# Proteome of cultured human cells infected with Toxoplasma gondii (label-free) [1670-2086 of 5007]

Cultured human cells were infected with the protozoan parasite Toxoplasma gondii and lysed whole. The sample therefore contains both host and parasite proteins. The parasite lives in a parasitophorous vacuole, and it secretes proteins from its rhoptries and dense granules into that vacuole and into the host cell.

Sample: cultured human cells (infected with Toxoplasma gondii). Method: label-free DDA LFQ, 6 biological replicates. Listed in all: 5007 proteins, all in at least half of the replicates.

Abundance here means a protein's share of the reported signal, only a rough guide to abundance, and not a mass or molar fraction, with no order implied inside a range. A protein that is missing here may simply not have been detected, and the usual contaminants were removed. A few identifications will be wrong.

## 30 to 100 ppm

| Gene | Protein | Matched species |
| --- | --- | --- |
| AAMP | Angio-associated migratory cell protein | Homo sapiens |
| AATF | Protein AATF | Homo sapiens |
| ABT1 | Activator of basal transcription 1 | Homo sapiens |
| ACBD3 | Golgi resident protein GCP60 | Homo sapiens |
| ACOT13 | Acyl-coenzyme A thioesterase 13 | Homo sapiens |
| ACOT2 | Acyl-coenzyme A thioesterase 2, mitochondrial | Homo sapiens |
| ACSL3 | Fatty acid CoA ligase Acsl3 | Homo sapiens |
| ACSL4 | Long-chain-fatty-acid--CoA ligase 4 | Homo sapiens |
| ADD1 | Alpha-adducin | Homo sapiens |
| ADK | Adenosine kinase | Homo sapiens |
| ADNP | Activity-dependent neuroprotector homeobox protein | Homo sapiens |
| ADRM1 | Proteasomal ubiquitin receptor ADRM1 | Homo sapiens |
| AHCTF1 | Protein ELYS | Homo sapiens |
| AHCYL1 | S-adenosylhomocysteine hydrolase-like protein 1 | Homo sapiens |
| AKAP8 | A-kinase anchor protein 8 | Homo sapiens |
| AKAP8L | A-kinase anchor protein 8-like | Homo sapiens |
| AKR1A1 | Aldo-keto reductase family 1 member A1 | Homo sapiens |
| AKR7A2 | Aflatoxin B1 aldehyde reductase member 2 | Homo sapiens |
| ALCAM | CD166 antigen | Homo sapiens |
| ALG2 | Alpha-1,3/1,6-mannosyltransferase ALG2 | Homo sapiens |
| ALKBH5 | RNA demethylase ALKBH5 | Homo sapiens |
| ANAPC7 | Anaphase-promoting complex subunit 7 | Homo sapiens |
| ANXA7 | Annexin A7 | Homo sapiens |
| AP2A1 | AP-2 complex subunit alpha-1 | Homo sapiens |
| AP2B1 | AP-2 complex subunit beta | Homo sapiens |
| AP3B1 | AP-3 complex subunit beta-1 | Homo sapiens |
| AP3D1 | AP-3 complex subunit delta-1 | Homo sapiens |
| APMAP | Adipocyte plasma membrane-associated protein | Homo sapiens |
| APOOL | MICOS complex subunit MIC27 | Homo sapiens |
| ARF5 | ADP-ribosylation factor 5 | Homo sapiens |
| ARFGAP2 | ADP-ribosylation factor GTPase-activating protein 2 | Homo sapiens |
| ARID1A | AT-rich interactive domain-containing protein 1A | Homo sapiens |
| ARPC1A | Actin related protein 2/3 complex subunit 1A | Homo sapiens |
| ATP2B1 | Plasma membrane calcium-transporting ATPase 1 | Homo sapiens |
| ATP6V1C1 | V-type proton ATPase subunit C 1 | Homo sapiens |
| ATXN10 | Ataxin-10 | Homo sapiens |
| AURKB | Aurora kinase B | Homo sapiens |
| BLMH | Bleomycin hydrolase | Homo sapiens |
| BLVRA | Biliverdin reductase A | Homo sapiens |
| BOD1L1 | Biorientation of chromosomes in cell division protein 1-like 1 | Homo sapiens |
| BRD4 | Bromodomain-containing protein 4 | Homo sapiens |
| BUD23 | 18S rRNA (guanine-N(7))-methyltransferase | Homo sapiens |
| BUD31 | Protein BUD31 homolog | Homo sapiens |
| C11orf98 | Uncharacterized protein C11orf98 | Homo sapiens |
| C19orf53 | Leydig cell tumor 10 kDa protein homolog | Homo sapiens |
| C1orf52 | UPF0690 protein C1orf52 | Homo sapiens |
| CCDC12 | Coiled-coil domain-containing protein 12 | Homo sapiens |
| CCDC137 | Coiled-coil domain-containing protein 137 | Homo sapiens |
| CCDC51 | Mitochondrial potassium channel | Homo sapiens |
| CDK2 | Cyclin-dependent kinase 2 | Homo sapiens |
| CELF1 | CUGBP Elav-like family member 1 | Homo sapiens |
| CETN2 | Centrin-2 | Homo sapiens |
| CHAF1A | Chromatin assembly factor 1 subunit A | Homo sapiens |
| CHAF1B | Chromatin assembly factor 1 subunit B | Homo sapiens |
| CHLSN | Protein cholesin | Homo sapiens |
| CHMP1A | Charged multivesicular body protein 1a | Homo sapiens |
| CHMP2B | Charged multivesicular body protein 2b | Homo sapiens |
| CHMP5 | Charged multivesicular body protein 5 | Homo sapiens |
| CIP2A | Protein CIP2A | Homo sapiens |
| CMSS1 | Protein CMSS1 | Homo sapiens |
| CNDP2 | Cytosolic non-specific dipeptidase | Homo sapiens |
| COA4 | Cytochrome c oxidase assembly factor 4 homolog, mitochondrial | Homo sapiens |
| COIL | Coilin | Homo sapiens |
| COPS3 | COP9 signalosome complex subunit 3 | Homo sapiens |
| COPZ1 | Coatomer subunit zeta-1 | Homo sapiens |
| CORO1B | Coronin-1B | Homo sapiens |
| CPSF3 | Cleavage and polyadenylation specificity factor subunit 3 | Homo sapiens |
| CRNKL1 | Crooked neck-like protein 1 | Homo sapiens |
| CSTF3 | Cleavage stimulation factor subunit 3 | Homo sapiens |
| CTBP1 | C-terminal-binding protein 1 | Homo sapiens |
| CUL3 | Cullin-3 | Homo sapiens |
| CWC27 | Spliceosome-associated protein CWC27 homolog | Homo sapiens |
| CYB5B | Cytochrome b5 type B | Homo sapiens |
| CYFIP1 | Cytoplasmic FMR1-interacting protein 1 | Homo sapiens |
| DBI | Acyl-CoA-binding protein | Homo sapiens |
| DCAF13 | DDB1- and CUL4-associated factor 13 | Homo sapiens |
| DCTN3 | Dynactin subunit 3 | Homo sapiens |
| DCXR | L-xylulose reductase | Homo sapiens |
| DDAH1 | N(G),N(G)-dimethylarginine dimethylaminohydrolase 1 | Homo sapiens |
| DDRGK1 | DDRGK domain-containing protein 1 | Homo sapiens |
| DDX20 | Probable ATP-dependent RNA helicase DDX20 | Homo sapiens |
| DDX28 | Probable ATP-dependent RNA helicase DDX28 | Homo sapiens |
| DDX51 | ATP-dependent RNA helicase DDX51 | Homo sapiens |
| DHX29 | ATP-dependent RNA helicase DHX29 | Homo sapiens |
| DIMT1 | Dimethyladenosine transferase | Homo sapiens |
| DLGAP5 | Disks large-associated protein 5 | Homo sapiens |
| DNAAF5 | Dynein axonemal assembly factor 5 | Homo sapiens |
| DNAJA3 | DnaJ homolog subfamily A member 3, mitochondrial | Homo sapiens |
| DNAJC11 | DnaJ homolog subfamily C member 11 | Homo sapiens |
| DNAJC19 | Mitochondrial import inner membrane translocase subunit TIM14 | Homo sapiens |
| DOHH | Deoxyhypusine hydroxylase | Homo sapiens |
| DPY30 | Protein dpy-30 homolog | Homo sapiens |
| DPYSL4 | Dihydropyrimidinase-related protein 4 | Homo sapiens |
| DUSP3 | Dual specificity protein phosphatase 3 | Homo sapiens |
| DYNC1I2 | Cytoplasmic dynein 1 intermediate chain 2 | Homo sapiens |
| DYNLL1 | Dynein light chain 1, cytoplasmic | Homo sapiens |
| EFHD2 | EF-hand domain-containing protein D2 | Homo sapiens |
| EIF2AK2 | Interferon-induced, double-stranded RNA-activated protein kinase | Homo sapiens |
| EIF2D | Eukaryotic translation initiation factor 2D | Homo sapiens |
| EIF3K | Eukaryotic translation initiation factor 3 subunit K | Homo sapiens |
| EIF3M | Eukaryotic translation initiation factor 3 subunit M | Homo sapiens |
| EMC1 | ER membrane protein complex subunit 1 | Homo sapiens |
| EML4 | Echinoderm microtubule-associated protein-like 4 | Homo sapiens |
| EPB41L3 | Band 4.1-like protein 3 | Homo sapiens |
| EPS15L1 | Epidermal growth factor receptor substrate 15-like 1 | Homo sapiens |
| ERAL1 | GTPase Era, mitochondrial | Homo sapiens |
| EXOSC2 | Exosome complex component RRP4 | Homo sapiens |
| FAM98A | Protein FAM98A | Homo sapiens |
| FKBP2 | Peptidyl-prolyl cis-trans isomerase FKBP2 | Homo sapiens |
| FKBP8 | Peptidyl-prolyl cis-trans isomerase FKBP8 | Homo sapiens |
| FN1 | Fibronectin | Homo sapiens |
| FTL | Ferritin light chain | Homo sapiens |
| GADD45GIP1 | Large ribosomal subunit protein mL64 | Homo sapiens |
| GALK1 | Galactokinase | Homo sapiens |
| GEMIN5 | Gem-associated protein 5 | Homo sapiens |
| GINS3 | DNA replication complex GINS protein PSF3 | Homo sapiens |
| GINS4 | DNA replication complex GINS protein SLD5 | Homo sapiens |
| GIPC1 | PDZ domain-containing protein GIPC1 | Homo sapiens |
| GLA | Alpha-galactosidase A | Homo sapiens |
| GNB2 | Guanine nucleotide-binding protein G(I)/G(S)/G(T) subunit beta-2 | Homo sapiens |
| GNG12 | Guanine nucleotide-binding protein G(I)/G(S)/G(O) subunit gamma-12 | Homo sapiens |
| GNG5 | Guanine nucleotide-binding protein G(I)/G(S)/G(O) subunit gamma-5 | Homo sapiens |
| GNL3L | Guanine nucleotide-binding protein-like 3-like protein | Homo sapiens |
| GPHN | Gephyrin | Homo sapiens |
| GPS1 | COP9 signalosome complex subunit 1 | Homo sapiens |
| GSS | Glutathione synthetase | Homo sapiens |
| GSTK1 | Glutathione S-transferase kappa 1 | Homo sapiens |
| GTF3C1 | General transcription factor 3C polypeptide 1 | Homo sapiens |
| H0YC42 | Tumor protein D52 | Homo sapiens |
| HAT1 | Histone acetyltransferase type B catalytic subunit | Homo sapiens |
| HDHD5 | Haloacid dehalogenase-like hydrolase domain-containing 5 | Homo sapiens |
| HECTD1 | E3 ubiquitin-protein ligase HECTD1 | Homo sapiens |
| HELLS | Lymphoid-specific helicase | Homo sapiens |
| HGS | Hepatocyte growth factor-regulated tyrosine kinase substrate | Homo sapiens |
| HMGA2 | High mobility group protein HMGI-C | Homo sapiens |
| HMGN5 | High mobility group nucleosome-binding domain-containing protein 5 | Homo sapiens |
| HSD17B12 | Very-long-chain 3-oxoacyl-CoA reductase | Homo sapiens |
| IGBP1 | Immunoglobulin-binding protein 1 | Homo sapiens |
| IGF2R | Cation-independent mannose-6-phosphate receptor | Homo sapiens |
| ILKAP | Integrin-linked kinase-associated serine/threonine phosphatase 2C | Homo sapiens |
| INCENP | Inner centromere protein | Homo sapiens |
| JUP | Junction plakoglobin | Homo sapiens |
| KDM3B | Lysine-specific demethylase 3B | Homo sapiens |
| KIF2C | Kinesin-like protein KIF2C | Homo sapiens |
| KIF4A | Chromosome-associated kinesin KIF4A | Homo sapiens |
| KPNA1 | Importin subunit alpha-5 | Homo sapiens |
| KPNA4 | Importin subunit alpha-3 | Homo sapiens |
| KRT18 | Keratin, type I cytoskeletal 18 | Homo sapiens |
| KRT8 | Keratin, type II cytoskeletal 8 | Homo sapiens |
| LAMP1 | Lysosome-associated membrane glycoprotein 1 | Homo sapiens |
| LAMTOR1 | Ragulator complex protein LAMTOR1 | Homo sapiens |
| LAMTOR5 | Ragulator complex protein LAMTOR5 | Homo sapiens |
| LARS2 | Leucine--tRNA ligase, mitochondrial | Homo sapiens |
| LAS1L | Ribosomal biogenesis protein LAS1L | Homo sapiens |
| LASP1 | LIM and SH3 domain protein 1 | Homo sapiens |
| LIG3 | DNA ligase 3 | Homo sapiens |
| LRRC40 | Leucine-rich repeat-containing protein 40 | Homo sapiens |
| LSM2 | U6 snRNA-associated Sm-like protein LSm2 | Homo sapiens |
| LSM3 | U6 snRNA-associated Sm-like protein LSm3 | Homo sapiens |
| LZTFL1 | Leucine zipper transcription factor-like protein 1 | Homo sapiens |
| MAD2L1 | Mitotic spindle assembly checkpoint protein MAD2A | Homo sapiens |
| MAP2K1 | Dual specificity mitogen-activated protein kinase kinase 1 | Homo sapiens |
| MAP7 | Ensconsin | Homo sapiens |
| MAPK3 | Mitogen-activated protein kinase 3 | Homo sapiens |
| MAPRE2 | Microtubule-associated protein RP/EB family member 2 | Homo sapiens |
| MAZ | Myc-associated zinc finger protein | Homo sapiens |
| MBNL1/MBNL2 | Muscleblind-like protein 1 | Homo sapiens |
| MIA3 | Transport and Golgi organization protein 1 homolog | Homo sapiens |
| MID1 | E3 ubiquitin-protein ligase Midline-1 | Homo sapiens |
| MIEF1 | Mitochondrial ribosome and complex I assembly factor AltMIEF1 | Homo sapiens |
| MIX23 | Protein MIX23 | Homo sapiens |
| MMGT1 | ER membrane protein complex subunit 5 | Homo sapiens |
| MOGS | Mannosyl-oligosaccharide glucosidase | Homo sapiens |
| MRPL19 | Large ribosomal subunit protein bL19m | Homo sapiens |
| MRPL30 | Large ribosomal subunit protein uL30m | Homo sapiens |
| MRPL4 | Large ribosomal subunit protein uL4m | Homo sapiens |
| MRPL48 | Large ribosomal subunit protein mL48 | Homo sapiens |
| MRPL55 | Large ribosomal subunit protein mL55 | Homo sapiens |
| MRPL9 | Large ribosomal subunit protein bL9m | Homo sapiens |
| MRPS17 | Small ribosomal subunit protein uS17m | Homo sapiens |
| MRPS18B | Small ribosomal subunit protein mS40 | Homo sapiens |
| MRPS35 | Small ribosomal subunit protein mS35 | Homo sapiens |
| MRPS6 | Small ribosomal subunit protein bS6m | Homo sapiens |
| MRRF | Ribosome-recycling factor, mitochondrial | Homo sapiens |
| MTA1 | Metastasis-associated protein MTA1 | Homo sapiens |
| NAE1 | NEDD8-activating enzyme E1 regulatory subunit | Homo sapiens |
| NCAPG | Condensin complex subunit 3 | Homo sapiens |
| NCLN | BOS complex subunit NCLN | Homo sapiens |
| NDUFA12 | NADH dehydrogenase [ubiquinone] 1 alpha subcomplex subunit 12 | Homo sapiens |
| NDUFA2 | NADH dehydrogenase [ubiquinone] 1 alpha subcomplex subunit 2 | Homo sapiens |
| NDUFAF2 | NADH dehydrogenase [ubiquinone] 1 alpha subcomplex assembly factor 2 | Homo sapiens |
| NDUFS5 | NADH dehydrogenase [ubiquinone] iron-sulfur protein 5 | Homo sapiens |
| NDUFS7 | NADH dehydrogenase [ubiquinone] iron-sulfur protein 7, mitochondrial | Homo sapiens |
| NDUFV2 | NADH dehydrogenase [ubiquinone] flavoprotein 2, mitochondrial | Homo sapiens |
| NEK9 | Serine/threonine-protein kinase Nek9 | Homo sapiens |
| NELFE | Negative elongation factor E | Homo sapiens |
| NGDN | Neuroguidin | Homo sapiens |
| NHLRC2 | NHL repeat-containing protein 2 | Homo sapiens |
| NIPSNAP1 | Protein NipSnap homolog 1 | Homo sapiens |
| NKAP/NKAPL | NF-kappa-B-activating protein | Homo sapiens |
| NOL9 | Polynucleotide 5'-hydroxyl-kinase NOL9 | Homo sapiens |
| NSDHL | Sterol-4-alpha-carboxylate 3-dehydrogenase, decarboxylating | Homo sapiens |
| NSUN5 | 28S rRNA (cytosine-C(5))-methyltransferase | Homo sapiens |
| NTMT1 | N-terminal Xaa-Pro-Lys N-methyltransferase 1 | Homo sapiens |
| NUCB1 | Nucleobindin-1 | Homo sapiens |
| NUCB2 | Nucleobindin-2 | Homo sapiens |
| NUDCD2 | NudC domain-containing protein 2 | Homo sapiens |
| NUDT11 | Diphosphoinositol polyphosphate phosphohydrolase 3-beta | Homo sapiens |
| NUP107 | Nuclear pore complex protein Nup107 | Homo sapiens |
| NUP54 | Nucleoporin p54 | Homo sapiens |
| NUP62 | Nuclear pore glycoprotein p62 | Homo sapiens |
| OGA | Protein O-GlcNAcase | Homo sapiens |
| P4HA1 | Prolyl 4-hydroxylase subunit alpha-1 | Homo sapiens |
| PACSIN2 | Protein kinase C and casein kinase substrate in neurons protein 2 | Homo sapiens |
| PAF1 | RNA polymerase II-associated factor 1 homolog | Homo sapiens |
| PAFAH1B1 | Platelet-activating factor acetylhydrolase IB subunit beta | Homo sapiens |
| PALS2 | Protein PALS2 | Homo sapiens |
| PAPSS1 | Bifunctional 3'-phosphoadenosine 5'-phosphosulfate synthase 1 | Homo sapiens |
| PCBD1 | Pterin-4-alpha-carbinolamine dehydratase | Homo sapiens |
| PCLAF | PCNA-associated factor | Homo sapiens |
| PDE12 | 2',5'-phosphodiesterase 12 | Homo sapiens |
| PDHX | Pyruvate dehydrogenase protein X component, mitochondrial | Homo sapiens |
| PDLIM5 | PDZ and LIM domain protein 5 | Homo sapiens |
| PDS5A | Sister chromatid cohesion protein PDS5 homolog A | Homo sapiens |
| PDXK | Pyridoxal kinase | Homo sapiens |
| PEF1 | Peflin | Homo sapiens |
| PEPD | Xaa-Pro dipeptidase | Homo sapiens |
| PFDN4 | Prefoldin subunit 4 | Homo sapiens |
| PGP | Glycerol-3-phosphate phosphatase | Homo sapiens |
| PGRMC2 | Membrane-associated progesterone receptor component 2 | Homo sapiens |
| PHPT1 | 14 kDa phosphohistidine phosphatase | Homo sapiens |
| PNPO | Pyridoxine-5'-phosphate oxidase | Homo sapiens |
| POLDIP2 | Polymerase delta-interacting protein 2 | Homo sapiens |
| POLR1G | DNA-directed RNA polymerase I subunit RPA34 | Homo sapiens |
| POM121C | Nuclear envelope pore membrane protein POM 121C | Homo sapiens |
| PPFIA1 | Liprin-alpha-1 | Homo sapiens |
| PPHLN1 | Periphilin-1 | Homo sapiens |
| PPIE | Peptidyl-prolyl cis-trans isomerase E | Homo sapiens |
| PPIG | Peptidyl-prolyl cis-trans isomerase G | Homo sapiens |
| PPM1F | Protein phosphatase 1F | Homo sapiens |
| PPME1 | Protein phosphatase methylesterase 1 | Homo sapiens |
| PPP1CC | Serine/threonine-protein phosphatase PP1-gamma catalytic subunit | Homo sapiens |
| PPP1R10 | Serine/threonine-protein phosphatase 1 regulatory subunit 10 | Homo sapiens |
| PPP1R14B | Protein phosphatase 1 regulatory subunit 14B | Homo sapiens |
| PPP1R2/PPP1R2B | Protein phosphatase inhibitor 2 | Homo sapiens |
| PPP4R2 | Serine/threonine-protein phosphatase 4 regulatory subunit 2 | Homo sapiens |
| PRCC | Proline-rich protein PRCC | Homo sapiens |
| PRKAR1A | cAMP-dependent protein kinase type I-alpha regulatory subunit | Homo sapiens |
| PRRC1 | Protein PRRC1 | Homo sapiens |
| PSAP | Prosaposin | Homo sapiens |
| PSMD14 | 26S proteasome non-ATPase regulatory subunit 14 | Homo sapiens |
| PSME3IP1 | PSME3-interacting protein | Homo sapiens |
| PSMF1 | Proteasome inhibitor PI31 subunit | Homo sapiens |
| PSMG1 | Proteasome assembly chaperone 1 | Homo sapiens |
| PSPH | Phosphoserine phosphatase | Homo sapiens |
| PTCD1 | Pentatricopeptide repeat-containing protein 1, mitochondrial | Homo sapiens |
| PTCD3 | Small ribosomal subunit protein mS39 | Homo sapiens |
| PTPN1 | Tyrosine-protein phosphatase non-receptor type 1 | Homo sapiens |
| PUM3 | Pumilio homolog 3 | Homo sapiens |
| PURA | Transcriptional activator protein Pur-alpha | Homo sapiens |
| RAB11FIP1 | Rab11 family-interacting protein 1 | Homo sapiens |
| RAB2A | Ras-related protein Rab-2A | Homo sapiens |
| RAB6A | Ras-related protein Rab-6A | Homo sapiens |
| RAB8A | Ras-related protein Rab-8A | Homo sapiens |
| RAD21 | Double-strand-break repair protein rad21 homolog | Homo sapiens |
| RADX | RPA-related protein RADX | Homo sapiens |
| RANBP3 | Ran-binding protein 3 | Homo sapiens |
| RBBP6 | E3 ubiquitin-protein ligase RBBP6 | Homo sapiens |
| RBM42 | RNA-binding protein 42 | Homo sapiens |
| RBX1 | E3 ubiquitin-protein ligase RBX1 | Homo sapiens |
| REEP5 | Receptor expression-enhancing protein 5 | Homo sapiens |
| REXO4 | RNA exonuclease 4 | Homo sapiens |
| RFC2 | Replication factor C subunit 2 | Homo sapiens |
| RNASEH2A | Ribonuclease H2 subunit A | Homo sapiens |
| RNF2 | E3 ubiquitin-protein ligase RING2 | Homo sapiens |
| RPA2 | Replication protein A 32 kDa subunit | Homo sapiens |
| RPAP3 | RNA polymerase II-associated protein 3 | Homo sapiens |
| RPL26L1 | Ribosomal protein uL24-like | Homo sapiens |
| RPN2 | Dolichyl-diphosphooligosaccharide--protein glycosyltransferase subunit 2 | Homo sapiens |
| RPRD1B | Regulation of nuclear pre-mRNA domain-containing protein 1B | Homo sapiens |
| RPRD2 | Regulation of nuclear pre-mRNA domain-containing protein 2 | Homo sapiens |
| RRM2 | Ribonucleoside-diphosphate reductase subunit M2 | Homo sapiens |
| S100A11 | Protein S100-A11 | Homo sapiens |
| SCAF4 | SR-related and CTD-associated factor 4 | Homo sapiens |
| SCAF8 | SR-related and CTD-associated factor 8 | Homo sapiens |
| SCO1 | Protein SCO1 homolog, mitochondrial | Homo sapiens |
| SCO2 | Protein SCO2 homolog, mitochondrial | Homo sapiens |
| SDAD1 | Protein SDA1 homolog | Homo sapiens |
| SDCBP | Syntenin-1 | Homo sapiens |
| SDF2L1 | Stromal cell-derived factor 2-like protein 1 | Homo sapiens |
| SDF4 | 45 kDa calcium-binding protein | Homo sapiens |
| SEC13 | Protein SEC13 homolog | Homo sapiens |
| SEC16A | Protein transport protein Sec16A | Homo sapiens |
| SEC23IP | SEC23-interacting protein | Homo sapiens |
| SEC61B | Protein transport protein Sec61 subunit beta | Homo sapiens |
| SEC62 | Translocation protein SEC62 | Homo sapiens |
| SELENOO | Protein adenylyltransferase SelO, mitochondrial | Homo sapiens |
| SEPHS1 | Selenide, water dikinase 1 | Homo sapiens |
| SF3B6 | Splicing factor 3B subunit 6 | Homo sapiens |
| SH3GLB1 | Endophilin-B1 | Homo sapiens |
| SIN3A | Paired amphipathic helix protein Sin3a | Homo sapiens |
| SLC25A1 | Tricarboxylate transport protein, mitochondrial | Homo sapiens |
| SLC35A4 | SLC35A4 upstream open reading frame protein | Homo sapiens |
| SLC4A1AP | Kanadaptin | Homo sapiens |
| SLC7A5 | Large neutral amino acids transporter small subunit 1 | Homo sapiens |
| SLX9 | Ribosome biogenesis protein SLX9 homolog | Homo sapiens |
| SMAP | Small acidic protein | Homo sapiens |
| SMN1 | Survival motor neuron protein | Homo sapiens |
| SMNDC1 | Survival of motor neuron-related-splicing factor 30 | Homo sapiens |
| SNX1 | Sorting nexin-1 | Homo sapiens |
| SPATS2L | SPATS2-like protein | Homo sapiens |
| SPEN | Msx2-interacting protein | Homo sapiens |
| SPTBN2 | Spectrin beta chain, non-erythrocytic 2 | Homo sapiens |
| STRBP | Spermatid perinuclear RNA-binding protein | Homo sapiens |
| SYMPK | Symplekin | Homo sapiens |
| TACC3 | Transforming acidic coiled-coil-containing protein 3 | Homo sapiens |
| TBC1D4 | TBC1 domain family member 4 | Homo sapiens |
| TBCE | Tubulin-specific chaperone E | Homo sapiens |
| TBL3 | Transducin beta-like protein 3 | Homo sapiens |
| TERF2IP | Telomeric repeat-binding factor 2-interacting protein 1 | Homo sapiens |
| TGGT1_200250 | Microneme protein MIC17A | Toxoplasma gondii |
| TGGT1_202680 | Putative peptidase M16, alpha subunit | Toxoplasma gondii |
| TGGT1_208830 | Uncharacterized protein | Toxoplasma gondii |
| TGGT1_209600 | Uncharacterized protein | Toxoplasma gondii |
| TGGT1_209850 | RNA recognition motif-containing protein | Toxoplasma gondii |
| TGGT1_210408 | HMG (High mobility group) box domain-containing protein | Toxoplasma gondii |
| TGGT1_211030 | Uncharacterized protein | Toxoplasma gondii |
| TGGT1_213410 | Sm protein F | Toxoplasma gondii |
| TGGT1_217460 | glutamine--tRNA ligase | Toxoplasma gondii |
| TGGT1_217740 | 3-oxoacyl-[acyl-carrier-protein] reductase | Toxoplasma gondii |
| TGGT1_218820 | Alba 2 | Toxoplasma gondii |
| TGGT1_219310 | DnaK family protein | Toxoplasma gondii |
| TGGT1_220950 | Mitochondrial association factor 1 | Toxoplasma gondii |
| TGGT1_222220 | Alveolin domain containing intermediate filament IMC7 | Toxoplasma gondii |
| TGGT1_222860 | Eukaryotic translation initiation factor 3 subunit B | Toxoplasma gondii |
| TGGT1_225930 | Triosephosphate isomerase | Toxoplasma gondii |
| TGGT1_226830 | DnaK family protein | Toxoplasma gondii |
| TGGT1_230210 | Alveolin domain containing intermediate filament IMC10 | Toxoplasma gondii |
| TGGT1_230410 | Peroxiredoxin PRX3 | Toxoplasma gondii |
| TGGT1_230520 | Peptidyl-prolyl cis-trans isomerase | Toxoplasma gondii |
| TGGT1_232230 | Ribosomal protein RPL30 | Toxoplasma gondii |
| TGGT1_233230 | RNA-binding protein 8A family protein | Toxoplasma gondii |
| TGGT1_235970 | protein-synthesizing GTPase | Toxoplasma gondii |
| TGGT1_236540 | RNA recognition motif-containing protein | Toxoplasma gondii |
| TGGT1_236650 | RNA helicase | Toxoplasma gondii |
| TGGT1_242070 | cAMP-dependent protein kinase regulatory subunit | Toxoplasma gondii |
| TGGT1_244110 | Nucleosome assembly protein (Nap) protein | Toxoplasma gondii |
| TGGT1_244280 | Uncharacterized protein | Toxoplasma gondii |
| TGGT1_250810 | Ribosomal protein RPL35 | Toxoplasma gondii |
| TGGT1_254720 | Dense granule protein GRA8 | Toxoplasma gondii |
| TGGT1_255260 | Apical membrane antigen AMA1 | Toxoplasma gondii |
| TGGT1_256990 | glycine--tRNA ligase | Toxoplasma gondii |
| TGGT1_261580 | Histone H2A | Toxoplasma gondii |
| TGGT1_264610 | RNA recognition motif-containing protein | Toxoplasma gondii |
| TGGT1_275650 | Uncharacterized protein | Toxoplasma gondii |
| TGGT1_285870 | SAG-related sequence SRS20A | Toxoplasma gondii |
| TGGT1_286580 | Serine aminopeptidase S33 domain-containing protein | Toxoplasma gondii |
| TGGT1_288630 | Putative nucleosome assembly protein (NAP) | Toxoplasma gondii |
| TGGT1_289300 | methionine--tRNA ligase | Toxoplasma gondii |
| TGGT1_292080 | leucine--tRNA ligase | Toxoplasma gondii |
| TGGT1_294670 | Eukaryotic translation initiation factor 3 subunit G | Toxoplasma gondii |
| TGGT1_300140 | Putative elongation factor 1-gamma | Toxoplasma gondii |
| TGGT1_309730 | Thioredoxin reductase | Toxoplasma gondii |
| TGGT1_309752 | Succinate--CoA ligase [ADP-forming] subunit beta, mitochondrial | Toxoplasma gondii |
| TGGT1_310030 | Putative cyclase-associated protein | Toxoplasma gondii |
| TGGT1_310640 | Phosphorylase family protein | Toxoplasma gondii |
| TGGT1_310780 | Dense granule protein GRA4 | Toxoplasma gondii |
| TGGT1_310790 | Transmembrane protein | Toxoplasma gondii |
| TGGT1_311430 | rRNA 2'-O-methyltransferase fibrillarin | Toxoplasma gondii |
| TGGT1_311470 | Rhoptry neck protein RON5 | Toxoplasma gondii |
| TGGT1_312630 | Putative anonymous antigen-1 | Toxoplasma gondii |
| TGGT1_313380 | Uncharacterized protein | Toxoplasma gondii |
| TGGT1_316310 | Superoxide dismutase | Toxoplasma gondii |
| TGGT1_318430 | L-lactate dehydrogenase | Toxoplasma gondii |
| TGGT1_320220 | Putative ubiquinol cytochrome c oxidoreductase | Toxoplasma gondii |
| TGGT1_320570 | Putative elongation factor Tu | Toxoplasma gondii |
| THOC2 | THO complex subunit 2 | Homo sapiens |
| THUMPD1 | THUMP domain-containing protein 1 | Homo sapiens |
| TIMM10 | Mitochondrial import inner membrane translocase subunit Tim10 | Homo sapiens |
| TMED9 | Transmembrane emp24 domain-containing protein 9 | Homo sapiens |
| TMOD3 | Tropomodulin-3 | Homo sapiens |
| TOMM20 | Mitochondrial import receptor subunit TOM20 homolog | Homo sapiens |
| TRIP6 | Thyroid receptor-interacting protein 6 | Homo sapiens |
| TRMT6 | tRNA (adenine(58)-N(1))-methyltransferase non-catalytic subunit TRM6 | Homo sapiens |
| TRUB1 | Pseudouridylate synthase TRUB1 | Homo sapiens |
| TSNAX | Translin-associated protein X | Homo sapiens |
| TUBA1C | Tubulin alpha-1C chain | Homo sapiens |
| TUBB2A | Tubulin beta-2A chain | Homo sapiens |
| TUBB4A | Tubulin beta-4A chain | Homo sapiens |
| TUBG1/TUBG2 | Tubulin gamma-1 chain | Homo sapiens |
| TWF1 | Twinfilin-1 | Homo sapiens |
| TWF2 | Twinfilin-2 | Homo sapiens |
| UBE2D3 | Ubiquitin-conjugating enzyme E2 D3 | Homo sapiens |
| UBE2K | Ubiquitin-conjugating enzyme E2 K | Homo sapiens |
| UBL4A | Ubiquitin-like protein 4A | Homo sapiens |
| UBR4 | E3 ubiquitin-protein ligase UBR4 | Homo sapiens |
| UCK2 | Uridine-cytidine kinase 2 | Homo sapiens |
| UGDH | UDP-glucose 6-dehydrogenase | Homo sapiens |
| UQCRQ | Cytochrome b-c1 complex subunit 8 | Homo sapiens |
| UTP20 | Small subunit processome component 20 homolog | Homo sapiens |
| UTP4 | U3 small nucleolar RNA-associated protein 4 homolog | Homo sapiens |
| VPS4A | Vacuolar protein sorting-associated protein 4A | Homo sapiens |
| WDHD1 | WD repeat and HMG-box DNA-binding protein 1 | Homo sapiens |
| WDR12 | Ribosome biogenesis protein WDR12 | Homo sapiens |
| WDR18 | WD repeat-containing protein 18 | Homo sapiens |
| WDR77 | Methylosome protein WDR77 | Homo sapiens |
| WTAP | Pre-mRNA-splicing regulator WTAP | Homo sapiens |
| XPNPEP1 | Xaa-Pro aminopeptidase 1 | Homo sapiens |
| YARS2 | Tyrosine--tRNA ligase, mitochondrial | Homo sapiens |
| YTHDF3 | YTH domain-containing family protein 3 | Homo sapiens |
| ZC3H18 | Zinc finger CCCH domain-containing protein 18 | Homo sapiens |
| ZC3H4 | Zinc finger CCCH domain-containing protein 4 | Homo sapiens |
| ZMPSTE24 | CAAX prenyl protease 1 homolog | Homo sapiens |
| ZNF207 | BUB3-interacting and GLEBS motif-containing protein ZNF207 | Homo sapiens |
| ZNF24 | Zinc finger protein 24 | Homo sapiens |
| ZNF512 | Zinc finger protein 512 | Homo sapiens |
| ZNRD2 | Protein ZNRD2 | Homo sapiens |